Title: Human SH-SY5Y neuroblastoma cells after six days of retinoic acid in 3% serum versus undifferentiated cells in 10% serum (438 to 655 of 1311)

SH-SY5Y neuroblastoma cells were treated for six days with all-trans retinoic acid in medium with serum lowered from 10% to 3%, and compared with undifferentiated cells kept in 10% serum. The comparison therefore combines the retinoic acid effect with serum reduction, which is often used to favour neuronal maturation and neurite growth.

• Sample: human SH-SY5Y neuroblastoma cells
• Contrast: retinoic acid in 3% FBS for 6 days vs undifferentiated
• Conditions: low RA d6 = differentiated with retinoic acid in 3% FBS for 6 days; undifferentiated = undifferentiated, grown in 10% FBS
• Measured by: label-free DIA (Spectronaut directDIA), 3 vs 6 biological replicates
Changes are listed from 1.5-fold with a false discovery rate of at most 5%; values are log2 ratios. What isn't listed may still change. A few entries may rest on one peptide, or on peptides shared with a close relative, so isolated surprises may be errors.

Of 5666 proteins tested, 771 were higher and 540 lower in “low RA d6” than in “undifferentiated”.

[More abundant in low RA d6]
Integrin alpha-V (ITGAV) [P06756]: +1.5, 3/3 agree, q=0.004; Receptor for retinol uptake STRA6 (STRA6) [Q9BX79]: +1.5, 3/3 agree, q=0.0009; Voltage-dependent L-type calcium channel subunit beta-2 (CACNB2) [A0A087WVX5]: +1.5, 3/3 agree, q=0.01; Retinoic acid receptor RXR-beta (RXRB) [P28702]: +1.5, 3/3 agree, q=0.02; NADH dehydrogenase [ubiquinone] 1 beta subcomplex subunit 7 (NDUFB7) [P17568]: +1.5, 3/3 agree, q=0.002; Cytosolic carboxypeptidase 1 (AGTPBP1) [Q9UPW5]: +1.5, 3/3 agree, q=0.004; Synaptophysin (SYP) [P08247]: +1.5, 3/3 agree, q=0.0002; Endoplasmic reticulum junction formation protein lunapark (LNPK) [Q9C0E8]: +1.5, 3/3 agree, q=0.03; Synaptotagmin-1 (SYT1) [P21579]: +1.5, 3/3 agree, q=0.0002; Insulin-like growth factor-binding protein 2 (IGFBP2) [P18065]: +1.5, 3/3 agree, q=0.02; Mitochondrial Rho GTPase 1 (RHOT1) [Q8IXI2]: +1.5, 3/3 agree, q=0.002; WD repeat-containing protein 76 (WDR76) [Q9H967]: +1.5, 3/3 agree, q=0.02; CDGSH iron-sulfur domain-containing protein 2 (CISD2) [Q8N5K1]: +1.5, 3/3 agree, q=0.01; VIP36-like protein (LMAN2L) [Q9H0V9]: +1.5, 3/3 agree, q=0.03; Dedicator of cytokinesis protein 6 (DOCK6) [Q96HP0]: +1.5, 3/3 agree, q=0.01; Ubiquinol-cytochrome c reductase complex assembly factor 1 (UQCC1) [Q9NVA1]: +1.5, 3/3 agree, q=0.007; Protein FAM234B (FAM234B) [A2RU67]: +1.4, 3/3 agree, q=0.02; Xaa-Pro aminopeptidase 3 (XPNPEP3) [Q9NQH7]: +1.4, 3/3 agree, q=0.02; Tricarboxylate transport protein, mitochondrial (SLC25A1) [P53007]: +1.4, 3/3 agree, q=0.02; Estradiol 17-beta-dehydrogenase 11 (HSD17B11) [Q8NBQ5]: +1.4, 3/3 agree, q=0.002; H(+)/Cl(-) exchange transporter 6 (CLCN6) [P51797]: +1.4, 3/3 agree, q=0.02; Iron-sulfur cluster transfer protein NUBPL (NUBPL) [Q8TB37]: +1.4, 3/3 agree, q=0.009; Metal transporter CNNM3 (CNNM3) [Q8NE01]: +1.4, 3/3 agree, q=0.0002; SH2B adapter protein 1 (SH2B1) [Q9NRF2]: +1.4, 3/3 agree, q=0.04; Ribonuclease T2 (RNASET2) [O00584]: +1.4, 3/3 agree, q=0.01; 3-keto-steroid reductase/17-beta-hydroxysteroid dehydrogenase 7 (HSD17B7) [P56937]: +1.4, 3/3 agree, q=0.004; Signal recognition particle receptor subunit alpha (SRPRA) [P08240]: +1.4, 3/3 agree, q=0.004; Ras-related protein Rap-2c (RAP2C) [Q9Y3L5]: +1.4, 3/3 agree, q=0.01.
Carnitine O-palmitoyltransferase 1, liver isoform (CPT1A) [P50416]: +1.4, 3/3 agree, q=0.0007; F-box only protein 2 (FBXO2) [Q9UK22]: +1.4, 3/3 agree, q=0.001; Caspase-7 (CASP7) [P55210]: +1.4, 3/3 agree, q=0.02; Alternative protein MKKS (MKKS) [Q9HB66]: +1.4, 3/3 agree, q=0.003; Tyrosine-protein kinase JAK1 (JAK1) [P23458]: +1.4, 3/3 agree, q=0.004; Retinol dehydrogenase 14 (RDH14) [Q9HBH5]: +1.4, 3/3 agree, q=0.007; Plasma membrane calcium-transporting ATPase 4 (ATP2B4) [P23634]: +1.4, 3/3 agree, q=0.005; Vang-like protein 2 (VANGL2) [Q9ULK5]: +1.4, 3/3 agree, q=0.008; Mitochondrial dicarboxylate carrier (SLC25A10) [Q9UBX3]: +1.4, 3/3 agree, q=0.007; Ciliary neurotrophic factor receptor subunit alpha (CNTFR) [P26992]: +1.4, 3/3 agree, q=0.008; Mitochondrial 2-oxoglutarate/malate carrier protein (SLC25A11) [Q02978]: +1.4, 3/3 agree, q=0.009; Trafficking protein particle complex subunit 10 (TRAPPC10) [P48553]: +1.4, 3/3 agree, q=0.007; Protein TANC2 (TANC2) [Q9HCD6]: +1.4, 3/3 agree, q=0.02; Tumor necrosis factor receptor superfamily member 10B (TNFRSF10B) [O14763]: +1.4, 3/3 agree, q=0.006; Neuromodulin (GAP43) [P17677]: +1.4, 3/3 agree, q=0.0004; Polypeptide N-acetylgalactosaminyltransferase 2 (GALNT2) [Q10471]: +1.4, 3/3 agree, q=0.009; Cell growth regulator with EF hand domain protein 1 (CGREF1) [Q99674]: +1.4, 3/3 agree, q=0.04; N-acylneuraminate cytidylyltransferase (CMAS) [Q8NFW8]: +1.4, 3/3 agree, q=0.001; Ras-related protein Rap-1A (RAP1A) [P62834]: +1.4, 3/3 agree, q=0.002; Elastin (ELN) [G5E950]: +1.4, 3/3 agree, q=0.03; Beta-hexosaminidase subunit beta (HEXB) [P07686]: +1.4, 3/3 agree, q=0.004; Dolichol-phosphate mannosyltransferase subunit 3 (DPM3) [Q9P2X0]: +1.4, 3/3 agree, q=0.006; B-cell receptor-associated protein 31 (BCAP31) [P51572]: +1.4, 3/3 agree, q=0.03; Protein CEBPZOS (CEBPZOS) [A8MTT3]: +1.4, 3/3 agree, q=0.04; Contactin-associated protein 1 (CNTNAP1) [P78357]: +1.4, 3/3 agree, q=0.002; Optic atrophy 3 protein (OPA3) [Q9H6K4]: +1.4, 3/3 agree, q=0.02; Fatty acid CoA ligase Acsl3 (ACSL3) [O95573]: +1.4, 3/3 agree, q=0.006; Serine/threonine-protein kinase DCLK2 (DCLK2) [Q8N568]: +1.4, 3/3 agree, q=0.05.
Acylphosphatase-2 (ACYP2) [P14621]: +1.4, 3/3 agree, q=0.02; Plexin-B1 (PLXNB1) [O43157]: +1.3, 3/3 agree, q=0.04; Putative nucleotidyltransferase MAB21L1 (MAB21L1) [Q13394]: +1.3, 3/3 agree, q=0.002; TBC1 domain family member 10B (TBC1D10B) [Q4KMP7]: +1.3, 3/3 agree, q=0.02; Armadillo repeat-containing protein 10 (ARMC10) [Q8N2F6]: +1.3, 3/3 agree, q=0.004; Structural maintenance of chromosomes protein 5 (SMC5) [Q8IY18]: +1.3, 3/3 agree, q=0.004; Coiled-coil domain-containing protein 127 (CCDC127) [Q96BQ5]: +1.3, 3/3 agree, q=0.02; VPS10 domain-containing receptor SorCS1 (SORCS1) [Q8WY21]: +1.3, 3/3 agree, q=0.002; Peptidyl-glycine alpha-amidating monooxygenase (PAM) [P19021]: +1.3, 3/3 agree, q=0.002; MICOS complex subunit MIC26 (APOO) [Q9BUR5]: +1.3, 3/3 agree, q=0.0006; Mitochondrial import inner membrane translocase subunit TIM14 (DNAJC19) [Q96DA6]: +1.3, 3/3 agree, q=0.005; Very-long-chain enoyl-CoA reductase (TECR) [Q9NZ01]: +1.3, 3/3 agree, q=0.03; Ras-related protein Rap-2a (RAP2A) [P10114]: +1.3, 3/3 agree, q=0.005; Protein THEM6 (THEM6) [Q8WUY1]: +1.3, 3/3 agree, q=0.04; Gamma-glutamyl hydrolase (GGH) [Q92820]: +1.3, 3/3 agree, q=0.003; Guanine nucleotide-exchange factor SEC12 (PREB) [Q9HCU5]: +1.3, 3/3 agree, q=0.01; Protein HID1 (HID1) [Q8IV36]: +1.3, 3/3 agree, q=0.002; Cytochrome c (CYCS) [P99999]: +1.3, 3/3 agree, q=0.003; Vitamin K epoxide reductase complex subunit 1 (VKORC1) [Q9BQB6]: +1.3, 3/3 agree, q=0.02; Cytochrome b-245 chaperone 1 (CYBC1) [Q9BQA9]: +1.3, 3/3 agree, q=0.01; Mitochondrial ribosome-associated GTPase 1 (MTG1) [Q9BT17]: +1.3, 3/3 agree, q=0.005; 3-beta-hydroxysteroid-Delta(8),Delta(7)-isomerase (EBP) [Q15125]: +1.3, 3/3 agree, q=0.03; Aldehyde dehydrogenase family 3 member A2 (ALDH3A2) [P51648]: +1.3, 3/3 agree, q=0.005; Small COPII coat GTPase SAR1B (SAR1B) [Q9Y6B6]: +1.3, 3/3 agree, q=0.006; KRAS proto-oncogene, GTPase (KRAS) [A0A8I5KQ21]: +1.3, 3/3 agree, q=0.01; Nucleoside diphosphate kinase 6 (NME6) [O75414]: +1.3, 3/3 agree, q=0.02; Golgi-associated plant pathogenesis-related protein 1 (GLIPR2) [Q9H4G4]: +1.3, 3/3 agree, q=0.003; Tyrosine-protein kinase transmembrane receptor ROR2 (ROR2) [Q01974]: +1.3, 3/3 agree, q=0.007.
1-phosphatidylinositol 4,5-bisphosphate phosphodiesterase eta-1 (PLCH1) [Q4KWH8]: +1.3, 3/3 agree, q=0.005; Cytoplasmic FMR1-interacting protein (CYFIP2) [E7EVJ5]: +1.3, 3/3 agree, q=0.003; Large ribosomal subunit protein mL55 (MRPL55) [Q7Z7F7]: +1.3, 3/3 agree, q=0.009; IgLON family member 5 (IGLON5) [A6NGN9]: +1.3, 3/3 agree, q=0.003; Solute carrier family 12 member 4 (SLC12A4) [Q9UP95]: +1.3, 3/3 agree, q=0.001; Mechanosensitive cation channel TMEM63B (TMEM63B) [Q5T3F8]: +1.3, 3/3 agree, q=0.01; Cytochrome c oxidase assembly protein COX20, mitochondrial (COX20) [Q5RI15]: +1.3, 2/2 agree, q=0.02; NADH dehydrogenase [ubiquinone] 1 subunit C2 (NDUFC2) [O95298]: +1.3, 3/3 agree, q=0.02; Protein FAM234A (FAM234A) [Q9H0X4]: +1.3, 3/3 agree, q=0.01; ELMO domain-containing protein 2 (ELMOD2) [Q8IZ81]: +1.3, 3/3 agree, q=0.004; Synaptosomal-associated protein 25 (SNAP25) [P60880]: +1.3, 3/3 agree, q=0.004; COX assembly mitochondrial protein homolog (CMC1) [Q7Z7K0]: +1.3, 3/3 agree, q=0.01; Neuroligin-1 (NLGN1/NLGN2) [Q8N2Q7]: +1.3, 2/2 agree, q=0.01; ADP/ATP translocase 1 (SLC25A4) [P12235]: +1.3, 3/3 agree, q=0.01; Saccharopine dehydrogenase-like oxidoreductase (SCCPDH) [Q8NBX0]: +1.3, 3/3 agree, q=0.0001; Probable E3 ubiquitin-protein ligase HECTD4 (HECTD4) [A0A804HJX8]: +1.3, 3/3 agree, q=0.01; 2-oxoglutarate dehydrogenase-like, mitochondrial (OGDHL) [Q9ULD0]: +1.2, 3/3 agree, q=0.02; Amine oxidase [flavin-containing] B (MAOB) [P27338]: +1.2, 3/3 agree, q=0.02; Aromatic-L-amino-acid decarboxylase (DDC) [P20711]: +1.2, 3/3 agree, q=0.001; Retinol dehydrogenase 11 (RDH11) [Q8TC12]: +1.2, 3/3 agree, q=0.02; CD276 antigen (CD276) [Q5ZPR3]: +1.2, 3/3 agree, q=0.04; Transcription factor JunD (JUND) [P17535]: +1.2, 3/3 agree, q=0.05; Reticulon-1 (RTN1) [Q16799]: +1.2, 3/3 agree, q=0.002; Dimethyladenosine transferase 1, mitochondrial (TFB1M) [Q8WVM0]: +1.2, 3/3 agree, q=0.0009; Plasma alpha-L-fucosidase (FUCA2) [Q9BTY2]: +1.2, 3/3 agree, q=0.01.

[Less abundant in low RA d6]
SHC-transforming protein 1 (SHC1) [P29353]: -0.9, 3/3 agree, q=0.02; Plastin-3 (PLS3) [P13797]: -0.9, 3/3 agree, q=0.004; 28S rRNA (cytosine(4447)-C(5))-methyltransferase (NOP2) [P46087]: -0.9, 3/3 agree, q=0.001; RNA-binding protein 28 (RBM28) [Q9NW13]: -0.9, 3/3 agree, q=0.008; Large ribosomal subunit protein eL37 (RPL37) [P61927]: -0.9, 3/3 agree, q=0.004; UDP-N-acetylhexosamine pyrophosphorylase (UAP1) [Q16222]: -0.9, 3/3 agree, q=0.04; Small ribosomal subunit protein uS19 (RPS15) [P62841]: -0.9, 3/3 agree, q=0.01; Activated RNA polymerase II transcriptional coactivator p15 (SUB1) [P53999]: -0.9, 3/3 agree, q=0.006; Ribosome biogenesis protein NOP53 (NOP53) [Q9NZM5]: -0.9, 3/3 agree, q=0.03; Ubiquitin-conjugating enzyme E2 E1 (UBE2E1) [P51965]: -0.9, 3/3 agree, q=0.003; Histone H1.2 (H1-2) [P16403]: -0.9, 3/3 agree, q=0.001; Protein FAM107B (FAM107B) [Q9H098]: -0.9, 3/3 agree, q=0.003; Transcription initiation factor IIA subunit 1 (GTF2A1) [P52655]: -0.9, 2/2 agree, q=0.03; Small ribosomal subunit protein eS4, X isoform (RPS4X) [P62701]: -0.9, 3/3 agree, q=0.001; Large ribosomal subunit protein eL21 (RPL21) [P46778]: -0.9, 3/3 agree, q=0.002; THO complex subunit 4 (ALYREF) [Q86V81]: -0.9, 3/3 agree, q=0.001; Small ribosomal subunit protein uS11 (RPS14) [P62263]: -0.9, 3/3 agree, q=0.0005; Dimethyladenosine transferase (DIMT1) [Q9UNQ2]: -0.9, 3/3 agree, q=0.02; Splicing factor C9orf78 (C9orf78) [Q9NZ63]: -0.9, 3/3 agree, q=0.005.
E3 ubiquitin-protein ligase Itchy homolog (ITCH) [Q96J02]: -0.9, 3/3 agree, q=0.02; Ethylmalonyl-CoA decarboxylase (ECHDC1) [Q9NTX5]: -0.9, 3/3 agree, q=0.005; Adenylyltransferase and sulfurtransferase MOCS3 (MOCS3) [O95396]: -0.9, 3/3 agree, q=0.02; Nucleolar complex protein 2 homolog (NOC2L) [Q9Y3T9]: -0.9, 3/3 agree, q=0.001; Growth factor receptor-bound protein 2 (GRB2) [P62993]: -0.9, 3/3 agree, q=0.0004; Thioredoxin reductase 1, cytoplasmic (TXNRD1) [Q16881]: -0.9, 3/3 agree, q=0.003; Fatty acid-binding protein 5 (FABP5) [Q01469]: -0.9, 3/3 agree, q=0.001; Exosome complex component RRP46 (EXOSC5) [Q9NQT4]: -0.9, 3/3 agree, q=0.02; Nucleolar protein 14 (NOP14) [P78316]: -0.9, 3/3 agree, q=0.01; Pre-rRNA-processing protein TSR1 homolog (TSR1) [Q2NL82]: -0.9, 3/3 agree, q=0.001; E3 ubiquitin-protein ligase makorin-2 (MKRN2) [Q9H000]: -0.9, 3/3 agree, q=0.01; Large ribosomal subunit protein eL27 (RPL27) [P61353]: -0.9, 3/3 agree, q=0.002; Histone H1.5 (H1-5) [P16401]: -0.9, 3/3 agree, q=0.003; Ribosome biogenesis protein NSA2 homolog (NSA2) [O95478]: -0.9, 3/3 agree, q=0.004; Tetratricopeptide repeat protein 1 (TTC1) [Q99614]: -0.9, 3/3 agree, q=0.0002; Exosome complex component RRP42 (EXOSC7) [Q15024]: -0.9, 3/3 agree, q=0.02; rRNA-processing protein FCF1 homolog (FCF1) [Q9Y324]: -0.9, 3/3 agree, q=0.03; Eukaryotic translation initiation factor 3 subunit K (EIF3K) [Q9UBQ5]: -0.9, 3/3 agree, q=0.004; Ribosome biogenesis protein BRX1 homolog (BRIX1) [Q8TDN6]: -0.9, 3/3 agree, q=0.002.
Small ribosomal subunit protein eS1 (RPS3A) [P61247]: -0.9, 3/3 agree, q=0.003; Methyl-CpG-binding domain protein 3 (MBD3) [O95983]: -0.9, 3/3 agree, q=0.007; Cyclin-dependent kinases regulatory subunit 1 (CKS1B) [P61024]: -0.9, 3/3 agree, q=0.005; Tyrosine--tRNA ligase, cytoplasmic (YARS1) [P54577]: -0.9, 3/3 agree, q=0.0001; PHD finger protein 10 (PHF10) [Q8WUB8]: -0.9, 3/3 agree, q=0.01; WD repeat-containing protein 75 (WDR75) [Q8IWA0]: -0.9, 3/3 agree, q=0.0009; Eukaryotic translation initiation factor 3 subunit C (EIF3C) [Q99613]: -0.9, 3/3 agree, q=0.0004; Synemin (SYNM) [O15061]: -0.9, 2/2 agree, q=0.03; Eukaryotic peptide chain release factor GTP-binding subunit ERF3B (GSPT2) [Q8IYD1]: -0.9, 3/3 agree, q=0.002; Inverted formin-2 (INF2) [Q27J81]: -0.9, 3/3 agree, q=0.03; Ubiquitin-conjugating enzyme E2 R2 (UBE2R2) [Q712K3]: -0.9, 3/3 agree, q=0.001; Small ribosomal subunit protein eS19 (RPS19) [P39019]: -0.9, 3/3 agree, q=0.002; Chromatin target of PRMT1 protein (CHTOP) [Q9Y3Y2]: -0.9, 3/3 agree, q=0.001; DNA-directed RNA polymerases I and III subunit RPAC2 (POLR1D) [P0DPB6]: -0.8, 3/3 agree, q=0.005; U3 small nucleolar RNA-interacting protein 2 (RRP9) [O43818]: -0.8, 3/3 agree, q=0.004; Periodic tryptophan protein 2 homolog (PWP2) [Q15269]: -0.8, 3/3 agree, q=0.0002; Sedoheptulokinase (SHPK) [Q9UHJ6]: -0.8, 3/3 agree, q=0.009; Large ribosomal subunit protein eL36 (RPL36) [Q9Y3U8]: -0.8, 3/3 agree, q=0.001; Stonin-2 (STON2) [Q8WXE9]: -0.8, 3/3 agree, q=0.03.
Proline-rich AKT1 substrate 1 (AKT1S1) [Q96B36]: -0.8, 3/3 agree, q=0.008; Small ribosomal subunit protein uS13 (RPS18) [P62269]: -0.8, 3/3 agree, q=0.002; Serine/arginine-rich splicing factor 6 (SRSF6) [Q13247]: -0.8, 3/3 agree, q=0.0006; Programmed cell death protein 4 (PDCD4) [Q53EL6]: -0.8, 3/3 agree, q=0.002; Genetic suppressor element 1 (GSE1) [Q14687]: -0.8, 3/3 agree, q=0.05; Rab proteins geranylgeranyltransferase component A 2 (CHML) [P26374]: -0.8, 3/3 agree, q=0.004; Ribonuclease P protein subunit p40 (RPP40) [O75818]: -0.8, 3/3 agree, q=0.05; eIF5-mimic protein 1 (BZW2) [Q9Y6E2]: -0.8, 3/3 agree, q=0.0004; Large ribosomal subunit protein uL23 (RPL23A) [P62750]: -0.8, 3/3 agree, q=0.002; Leucine-rich repeat-containing protein 58 (LRRC58) [Q96CX6]: -0.8, 3/3 agree, q=0.006; Glycogen [starch] synthase, muscle (GYS1) [P13807]: -0.8, 3/3 agree, q=0.01; Amidophosphoribosyltransferase (PPAT) [Q06203]: -0.8, 3/3 agree, q=0.002; Nucleolar transcription factor 1 (UBTF) [P17480]: -0.8, 3/3 agree, q=0.004; Probable rRNA-processing protein EBP2 (EBNA1BP2) [Q99848]: -0.8, 3/3 agree, q=0.002; DNA topoisomerase 1 (TOP1) [P11387]: -0.8, 3/3 agree, q=0.01; Adenylosuccinate synthetase isozyme 2 (ADSS2) [P30520]: -0.8, 3/3 agree, q=0.0005; ATP-dependent DNA helicase DDX31 (DDX31) [Q9H8H2]: -0.8, 3/3 agree, q=0.02; Large ribosomal subunit protein uL24 (RPL26) [P61254]: -0.8, 3/3 agree, q=0.002; Endothelin-converting enzyme 1 (ECE1) [P42892]: -0.8, 3/3 agree, q=0.05.
LIM domain only protein 7 (LMO7) [Q8WWI1]: -0.8, 3/3 agree, q=0.001; AH receptor-interacting protein (AIP) [O00170]: -0.8, 3/3 agree, q=0.0006; Small ribosomal subunit protein uS5 (RPS2) [P15880]: -0.8, 3/3 agree, q=0.003; Prospero homeobox protein 1 (PROX1) [Q92786]: -0.8, 3/3 agree, q=0.002; Small acidic protein (SMAP) [O00193]: -0.8, 3/3 agree, q=0.02; Peptidyl-prolyl cis-trans isomerase NIMA-interacting 4 (PIN4) [Q9Y237]: -0.8, 3/3 agree, q=0.01; Synapse-associated protein 1 (SYAP1) [Q96A49]: -0.8, 3/3 agree, q=0.002; Exosome complex component RRP4 (EXOSC2) [Q13868]: -0.8, 3/3 agree, q=0.002; Large ribosomal subunit protein eL32 (RPL32) [P62910]: -0.8, 3/3 agree, q=0.0007; Importin subunit alpha-3 (KPNA4) [O00629]: -0.8, 3/3 agree, q=0.04; Small ribosomal subunit protein uS17 (RPS11) [P62280]: -0.8, 3/3 agree, q=0.003; RNA polymerase-associated protein RTF1 homolog (RTF1) [Q92541]: -0.8, 3/3 agree, q=0.006; Tether containing UBX domain for GLUT4 (ASPSCR1) [Q9BZE9]: -0.8, 3/3 agree, q=0.003; Protein SSXT (SS18) [Q15532]: -0.8, 3/3 agree, q=0.005; Transducin beta-like protein 3 (TBL3) [Q12788]: -0.8, 3/3 agree, q=0.0009; Caprin-1 (CAPRIN1) [Q14444]: -0.8, 3/3 agree, q=0.002; Deoxyribonuclease TATDN1 (TATDN1) [Q6P1N9]: -0.8, 3/3 agree, q=0.002; Cyclin-K (CCNK) [O75909]: -0.8, 3/3 agree, q=0.007; HIRA-interacting protein 3 (HIRIP3) [Q9BW71]: -0.8, 3/3 agree, q=0.01.
Pescadillo homolog (PES1) [O00541]: -0.8, 3/3 agree, q=0.004; Beta-enolase (ENO3) [P13929]: -0.8, 3/3 agree, q=0.02; Coiled-coil domain-containing protein 6 (CCDC6) [Q16204]: -0.8, 3/3 agree, q=0.001; Ribose-5-phosphate isomerase (RPIA) [P49247]: -0.8, 3/3 agree, q=0.003; Ran-specific GTPase-activating protein (RANBP1) [P43487]: -0.8, 3/3 agree, q=0.0003; Protein phosphatase 1F (PPM1F) [P49593]: -0.8, 3/3 agree, q=0.01; DNA-directed RNA polymerase I subunit RPA12 (POLR1H) [Q9P1U0]: -0.8, 3/3 agree, q=0.02; NKAP-like protein (NKAPL/NKAP) [Q5M9Q1]: -0.8, 3/3 agree, q=0.01; Peptidyl-prolyl cis-trans isomerase D (PPID) [Q08752]: -0.8, 3/3 agree, q=0.0008; Inorganic pyrophosphatase (PPA1) [Q15181]: -0.8, 3/3 agree, q=0.0005; Probable ATP-dependent RNA helicase DDX46 (DDX46) [Q7L014]: -0.8, 3/3 agree, q=0.001; 7SK snRNA methylphosphate capping enzyme (MEPCE) [Q7L2J0]: -0.8, 3/3 agree, q=0.01; Inosine triphosphate pyrophosphatase (ITPA) [Q9BY32]: -0.8, 3/3 agree, q=0.002; Large ribosomal subunit protein eL15 (RPL15) [P61313]: -0.8, 3/3 agree, q=0.002.